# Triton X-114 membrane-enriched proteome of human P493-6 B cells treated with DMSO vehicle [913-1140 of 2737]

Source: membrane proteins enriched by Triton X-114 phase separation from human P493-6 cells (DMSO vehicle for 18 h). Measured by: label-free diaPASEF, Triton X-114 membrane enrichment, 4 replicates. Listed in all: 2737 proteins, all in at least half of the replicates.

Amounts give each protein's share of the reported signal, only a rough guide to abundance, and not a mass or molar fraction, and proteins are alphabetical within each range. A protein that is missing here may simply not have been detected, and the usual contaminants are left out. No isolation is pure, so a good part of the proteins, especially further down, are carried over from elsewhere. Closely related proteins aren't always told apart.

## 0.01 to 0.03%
gene name	protein	known location
ABCC1	Multidrug resistance-associated protein 1	cell membrane and basolateral cell membrane
ABCE1	ATP-binding cassette sub-family E member 1	cytoplasm and mitochondrion
ABHD13	Protein ABHD13	membrane
ACAT1	Acetyl-CoA acetyltransferase, mitochondrial	mitochondrion
ACP1	Low molecular weight phosphotyrosine protein phosphatase	cytoplasm
ACSL3	Fatty acid CoA ligase Acsl3	mitochondrion and peroxisome
ALG2	Alpha-1,3/1,6-mannosyltransferase ALG2	endoplasmic reticulum
ALG3	Dol-P-Man:Man(5)GlcNAc(2)-PP-Dol alpha-1,3-mannosyltransferase	endoplasmic reticulum
ALG5	Dolichyl-phosphate beta-glucosyltransferase	endoplasmic reticulum
AP2A1	AP-2 complex subunit alpha-1	cell membrane and membrane
API5	Apoptosis inhibitor 5	nucleus and cytoplasm
ARPC3	Actin-related protein 2/3 complex subunit 3	cytoplasm and cytoskeleton
ARPC5L	Actin-related protein 2/3 complex subunit 5-like protein	cytoplasm and cytoskeleton
ATAD3B/ATAD3A	ATPase family AAA domain-containing protein 3B	mitochondrion
ATG3	Ubiquitin-like-conjugating enzyme ATG3	cytoplasm
ATP11C	Phospholipid-transporting ATPase IG	cell membrane and endoplasmic reticulum
ATP5MJ	ATP synthase F(0) complex subunit j, mitochondrial	mitochondrion
BCL2A1	Bcl-2-related protein A1	cytoplasm
BCLAF1	Bcl-2-associated transcription factor 1	cytoplasm and nucleus
BNIP1	Vesicle transport protein SEC20	endoplasmic reticulum and mitochondrion
CAD	Multifunctional protein CAD	cytoplasm and nucleus
CANT1	Soluble calcium-activated nucleotidase 1	endoplasmic reticulum and Golgi
CD22	B-cell receptor CD22	cell membrane
CD40	Tumor necrosis factor receptor superfamily member 5	cell membrane and secreted
CD79B	B-cell antigen receptor complex-associated protein beta chain	cell membrane
CIP2A	Protein CIP2A	cytoplasm and chromosome
CLPP	ATP-dependent Clp protease proteolytic subunit, mitochondrial	mitochondrion
CLPTM1L	Lipid scramblase CLPTM1L	endoplasmic reticulum
CNN2	Calponin-2	
CNOT1	CCR4-NOT transcription complex subunit 1	cytoplasm and p-body
COG7	Conserved oligomeric Golgi complex subunit 7	Golgi
COG8	Conserved oligomeric Golgi complex subunit 8	Golgi
COPG1	Coatomer subunit gamma-1	cytoplasm and Golgi
COPS4	COP9 signalosome complex subunit 4	cytoplasm and nucleus
COPZ1	Coatomer subunit zeta-1	cytoplasm and Golgi
CPOX	Oxygen-dependent coproporphyrinogen-III oxidase, mitochondrial	mitochondrion
CSK	Tyrosine-protein kinase CSK	cytoplasm and cell membrane
CUL2	Cullin-2	nucleus
CYP20A1	Cytochrome P450 20A1	membrane
DENR	Density-regulated protein	cytoplasm
DHRS1	Dehydrogenase/reductase SDR family member 1	endoplasmic reticulum
DHX9	ATP-dependent RNA helicase A	nucleus and nucleoplasm
DNAAF5	Dynein axonemal assembly factor 5	cytoplasm and dynein axonemal particle
DNM2	Dynamin-2	cytoplasm and cytoskeleton
DPM1	Dolichol-phosphate mannosyltransferase subunit 1	endoplasmic reticulum
DRAP1	Dr1-associated corepressor	nucleus
EEF2	Elongation factor 2	cytoplasm and nucleus
EIF2B2	Translation initiation factor eIF2B subunit beta	cytoplasm and cytosol
EIF3A	Eukaryotic translation initiation factor 3 subunit A	cytoplasm
EIF3J	Eukaryotic translation initiation factor 3 subunit J	cytoplasm
EPHB2	Ephrin type-B receptor 2	cell membrane and cell projection
EPRS1	Bifunctional glutamate/proline--tRNA ligase	cytoplasm and cytosol
ESAM	Endothelial cell-selective adhesion molecule	cell junction and adherens junction
EVL	Ena/VASP-like protein	cytoplasm and cytoskeleton
FADS2	Acyl-CoA 6-desaturase	endoplasmic reticulum
FAM177A1	Protein FAM177A1	
FBL	rRNA 2'-O-methyltransferase fibrillarin	nucleus and nucleolus
FBXL20	F-box/LRR-repeat protein 20	cytoplasm
FBXO4	F-box only protein 4	cytoplasm
FGR	Tyrosine-protein kinase Fgr	cell membrane and cell projection
FH	Fumarate hydratase, mitochondrial	mitochondrion and cytoplasm
FKBP5	Peptidyl-prolyl cis-trans isomerase FKBP5	cytoplasm and nucleus
FLOT1	Flotillin-1	cell membrane and endosome
FNBP1	Formin-binding protein 1	cytoplasm and cytoskeleton
FOCAD	Focadhesin	cell junction and focal adhesion
GALK1	Galactokinase	
GDAP1	Ganglioside-induced differentiation-associated protein 1	mitochondrion and cytoplasm
GLG1	Golgi apparatus protein 1	Golgi and cytoplasm
GOSR1	Golgi SNAP receptor complex member 1	Golgi
GOSR2	Golgi SNAP receptor complex member 2	Golgi and endoplasmic reticulum
GPAA1	GPI-anchor transamidase component GPAA1	endoplasmic reticulum
GPN1	GPN-loop GTPase 1	cytoplasm and nucleus
GPX1	Glutathione peroxidase 1	cytoplasm and mitochondrion
H4C1	Histone H4	nucleus and chromosome
HADHA	Trifunctional enzyme subunit alpha, mitochondrial	mitochondrion
HGSNAT	Heparan-alpha-glucosaminide N-acetyltransferase	lysosome
HNRNPK	Heterogeneous nuclear ribonucleoprotein K	cytoplasm and nucleus
HNRNPU	Heterogeneous nuclear ribonucleoprotein U	nucleus and chromosome
HSD17B10	3-hydroxyacyl-CoA dehydrogenase type-2	mitochondrion
HSP90B1	Endoplasmin	endoplasmic reticulum and sarcoplasmic reticulum lumen
IARS1	Isoleucine--tRNA ligase, cytoplasmic	cytoplasm and cytosol
IDH2	Isocitrate dehydrogenase [NADP], mitochondrial	mitochondrion
IDH3B	Isocitrate dehydrogenase [NAD] subunit beta, mitochondrial	mitochondrion
IFIT1	Antiviral innate immune response effector IFIT1	cytoplasm
IKBIP	Inhibitor of nuclear factor kappa-B kinase-interacting protein	endoplasmic reticulum
IL1R2	Interleukin-1 receptor type 2	secreted and cell membrane
ILVBL	2-hydroxyacyl-CoA lyase 2	endoplasmic reticulum
INSR	Insulin receptor	cell membrane and late endosome
IPO9	Importin-9	cytoplasm and nucleus
ISG15	Ubiquitin-like protein ISG15	cytoplasm and secreted
ITGA5	Integrin alpha-5	cell membrane and cell junction
ITGAM	Integrin alpha-M	cell membrane and membrane raft
ITGB1	Integrin beta-1	cell membrane and cell projection
ITM2B	Integral membrane protein 2B	Golgi and cell membrane
JAM2	Junctional adhesion molecule B	cell membrane and cell junction
LAMP5	Lysosome-associated membrane glycoprotein 5	cell membrane and cytoplasmic vesicle
LARS1	Leucine--tRNA ligase, cytoplasmic	cytoplasm
LCLAT1	Lysocardiolipin acyltransferase 1	endoplasmic reticulum
LPCAT1	Lysophosphatidylcholine acyltransferase 1	endoplasmic reticulum and Golgi
MAPK14	Mitogen-activated protein kinase 14	cytoplasm and nucleus
MCM5	DNA replication licensing factor MCM5	nucleus and chromosome
MFF	Mitochondrial fission factor	mitochondrion and peroxisome
MFSD10	Major facilitator superfamily domain-containing protein 10	nucleus and cell membrane
MMS19	MMS19 nucleotide excision repair protein homolog	nucleus and cytoplasm
MTMR14	Phosphatidylinositol-3,5-bisphosphate 3-phosphatase MTMR14	cytoplasm
NAAA	N-acylethanolamine-hydrolyzing acid amidase	lysosome and membrane
NCALD	Neurocalcin-delta	
NCAPD2	Condensin complex subunit 1	nucleus and cytoplasm
NCBP1	Nuclear cap-binding protein subunit 1	nucleus and cytoplasm
NDRG3	Protein NDRG3	
NDUFA10	NADH dehydrogenase [ubiquinone] 1 alpha subcomplex subunit 10, mitochondrial	mitochondrion
NDUFA4	Cytochrome c oxidase subunit NDUFA4	mitochondrion
NDUFA8	NADH dehydrogenase [ubiquinone] 1 alpha subcomplex subunit 8	mitochondrion
NDUFA9	NADH dehydrogenase [ubiquinone] 1 alpha subcomplex subunit 9, mitochondrial	mitochondrion
NDUFS3	NADH dehydrogenase [ubiquinone] iron-sulfur protein 3, mitochondrial	mitochondrion
NDUFV2	NADH dehydrogenase [ubiquinone] flavoprotein 2, mitochondrial	mitochondrion
NIPA1	Magnesium transporter NIPA1	cell membrane and early endosome
NOLC1	Nucleolar and coiled-body phosphoprotein 1	nucleus and nucleolus
NQO1	NAD(P)H dehydrogenase [quinone] 1	cytoplasm and cytosol
OPA1	Dynamin-like GTPase OPA1, mitochondrial	mitochondrion
ORMDL3	ORM1-like protein 3	endoplasmic reticulum
OTUB1	Ubiquitin thioesterase OTUB1	cytoplasm
PACC1	Proton-activated chloride channel	cell membrane
PARP16	Protein mono-ADP-ribosyltransferase PARP16	endoplasmic reticulum
PCYT1A	Choline-phosphate cytidylyltransferase A	cytoplasm and cytosol
PFKP	ATP-dependent 6-phosphofructokinase, platelet type	cytoplasm
PIGS	GPI-anchor transamidase component PIGS	endoplasmic reticulum
PIK3C3	Phosphatidylinositol 3-kinase catalytic subunit type 3	midbody and late endosome
PKM	Pyruvate kinase PKM	cytoplasm and nucleus
PLSCR3	Phospholipid scramblase 3	mitochondrion and nucleus
PON2	Serum paraoxonase/arylesterase 2	membrane
PPM1B	Protein phosphatase 1B	cytoplasm and cytosol
PPP2R5C	Serine/threonine-protein phosphatase 2A 56 kDa regulatory subunit gamma isoform	nucleus and chromosome
PPP2R5E	Serine/threonine-protein phosphatase 2A 56 kDa regulatory subunit epsilon isoform	cytoplasm
PRDX5	Peroxiredoxin-5, mitochondrial	mitochondrion and cytoplasm
PRDX6	Peroxiredoxin-6	cytoplasm and lysosome
PSMB2	Proteasome subunit beta type-2	cytoplasm and nucleus
PSMC1	26S proteasome regulatory subunit 4	cytoplasm and nucleus
PSMD2	26S proteasome non-ATPase regulatory subunit 2	
PSMD3	26S proteasome non-ATPase regulatory subunit 3	
PSMD5	26S proteasome non-ATPase regulatory subunit 5	
PTP4A2	Protein tyrosine phosphatase type IVA 2	cell membrane and early endosome
PTPN2	Tyrosine-protein phosphatase non-receptor type 2	endoplasmic reticulum and nucleus
PYGB	Glycogen phosphorylase, brain form	
RAB22A	Ras-related protein Rab-22A	endosome membrane and cell membrane
RABGGTB	Geranylgeranyl transferase type-2 subunit beta	
RAP2C	Ras-related protein Rap-2c	cytoplasm and recycling endosome membrane
RBM4	RNA-binding protein 4	nucleus and nucleolus
RDH13	Retinol dehydrogenase 13	mitochondrion
REEP3	Receptor expression-enhancing protein 3	endoplasmic reticulum
RHEB	GTP-binding protein Rheb	endomembrane system and lysosome
RIC8A	Chaperone Ric-8A	cytoplasm and cell cortex
RIGI	Antiviral innate immune response receptor RIG-I	cytoplasm and cell projection
RMDN1	Regulator of microtubule dynamics protein 1	cytoplasm and cytoskeleton
RNH1	Ribonuclease inhibitor	cytoplasm and nucleus
RPL13	Large ribosomal subunit protein eL13	cytoplasm
RPL31	Large ribosomal subunit protein eL31	cytoplasm
RPL35A	Large ribosomal subunit protein eL33	cytoplasm
RPL7A	Large ribosomal subunit protein eL8	cytoplasm
RPS25	Small ribosomal subunit protein eS25	cytoplasm
RPS3A	Small ribosomal subunit protein eS1	cytoplasm and nucleus
RPS4X	Small ribosomal subunit protein eS4, X isoform	cytoplasm and nucleus
RRAGC	Ras-related GTP-binding protein C	cytoplasm and nucleus
RTN3	Reticulon-3	endoplasmic reticulum and Golgi
SAE1	SUMO-activating enzyme subunit 1	nucleus
SCCPDH	Saccharopine dehydrogenase-like oxidoreductase	
SEC62	Translocation protein SEC62	endoplasmic reticulum
SELENOO	Protein adenylyltransferase SelO, mitochondrial	mitochondrion
SELENOS	Selenoprotein S	endoplasmic reticulum and cytoplasm
SIGMAR1	Sigma non-opioid intracellular receptor 1	nucleus and cytoplasmic vesicle
SIRT2	NAD-dependent protein deacetylase sirtuin-2	nucleus and cytoplasm
SKIC3	Superkiller complex protein 3	cytoplasm and nucleus
SLC12A7	Solute carrier family 12 member 7	cell membrane
SLC35B1	Solute carrier family 35 member B1	endoplasmic reticulum
SLC38A1	Sodium-coupled neutral amino acid symporter 1	cell membrane
SMAP2	Stromal membrane-associated protein 2	cytoplasm
SMIM7	Small integral membrane protein 7	membrane
SORD	Sorbitol dehydrogenase	mitochondrion and cell projection
SORL1	Sortilin-related receptor	Golgi and endosome membrane
SPINT1	Kunitz-type protease inhibitor 1	secreted and cytoplasm
SRP54	Signal recognition particle subunit SRP54	nucleus and cytoplasm
SRP68	Signal recognition particle subunit SRP68	cytoplasm and nucleus
SRP9	Signal recognition particle 9 kDa protein	cytoplasm
ST13	Hsc70-interacting protein	cytoplasm
STARD4	StAR-related lipid transfer protein 4	
STAT2	Signal transducer and activator of transcription 2	cytoplasm and nucleus
STK4	Serine/threonine-protein kinase 4	cytoplasm and nucleus
STX16	Syntaxin-16	Golgi and cytoplasm
SUCLG2	Succinate--CoA ligase [GDP-forming] subunit beta, mitochondrial	mitochondrion
SUMF2	Inactive C-alpha-formylglycine-generating enzyme 2	endoplasmic reticulum
TACC1	Transforming acidic coiled-coil-containing protein 1	cytoplasm and nucleus
TAPBPL	Tapasin-related protein	cell membrane and endoplasmic reticulum
TCP1	T-complex protein 1 subunit alpha	cytoplasm and cytosol
TECR	Very-long-chain enoyl-CoA reductase	endoplasmic reticulum
TIMM23	Mitochondrial import inner membrane translocase subunit Tim23	mitochondrion
TIMM44	Mitochondrial import inner membrane translocase subunit TIM44	mitochondrion
TIMM50	Mitochondrial import inner membrane translocase subunit TIM50	mitochondrion and nucleus
TMEM161B	Transmembrane protein 161B	cell membrane
TMEM70	Transmembrane protein 70, mitochondrial	mitochondrion
TMEM97	Sigma intracellular receptor 2	rough endoplasmic reticulum membrane and nucleus
TNFAIP2	Tumor necrosis factor alpha-induced protein 2	
TNFAIP8	Tumor necrosis factor alpha-induced protein 8	cytoplasm
TOR1A	Torsin-1A	endoplasmic reticulum and nucleus
TPP2	Tripeptidyl-peptidase 2	cytoplasm and nucleus
TRIM28	Transcription intermediary factor 1-beta	nucleus
TSN	Translin	cytoplasm and nucleus
TXNDC15	Thioredoxin domain-containing protein 15	cell projection and cilium membrane
TYMS	Thymidylate synthase	nucleus and cytoplasm
UBE2G2	Ubiquitin-conjugating enzyme E2 G2	endoplasmic reticulum and lipid droplet
UBL4A	Ubiquitin-like protein 4A	cytoplasm and cytosol
UQCC4	Ubiquinol-cytochrome c reductase complex assembly factor 4	mitochondrion
UQCRFS1	Cytochrome b-c1 complex subunit Rieske, mitochondrial	mitochondrion
VARS1	Valine--tRNA ligase	
VCAM1	Vascular cell adhesion protein 1	cell membrane and secreted
VMA12	Vacuolar ATPase assembly protein VMA12	cytoplasmic vesicle and copi-coated vesicle membrane
VMA22	Vacuolar ATPase assembly protein VMA22	endosome and lysosome
VMP1	Vacuole membrane protein 1	endoplasmic reticulum and cell membrane
WASF2	Actin-binding protein WASF2	cytoplasm and cytoskeleton
WASHC5	WASH complex subunit 5	cytoplasm and cytosol
XPO6	Exportin-6	nucleus and cytoplasm
XPOT	Exportin-T	nucleus and cytoplasm
XXYLT1	Xyloside xylosyltransferase 1	endoplasmic reticulum
YIF1B	Protein YIF1B	endoplasmic reticulum and Golgi
YIPF6	Protein YIPF6	Golgi
YTHDF2	YTH domain-containing family protein 2	cytoplasm and cytosol
YTHDF3	YTH domain-containing family protein 3	cytoplasm and cytosol
ZDHHC3	Palmitoyltransferase ZDHHC3	Golgi
ZW10	Centromere/kinetochore protein zw10 homolog	cytoplasm and endoplasmic reticulum